Title: Gallus gallus TFB1M – rRNA adenine N(6)-methyltransferase

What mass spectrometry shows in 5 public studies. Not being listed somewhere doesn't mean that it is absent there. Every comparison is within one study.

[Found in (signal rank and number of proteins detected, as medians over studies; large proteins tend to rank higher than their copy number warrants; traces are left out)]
DT40 cells	#3200 of 5100 (2 studies, 2500 to 3900)
midbrain	#3500 of 5800 (1 study)
chondrogenic micromass culture	#4100 of 5900 (1 study)

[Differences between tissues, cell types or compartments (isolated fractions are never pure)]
Gallus gallus embryo cells; migrasomes (trypsin) vs cell body: 2.3× higher (n=2)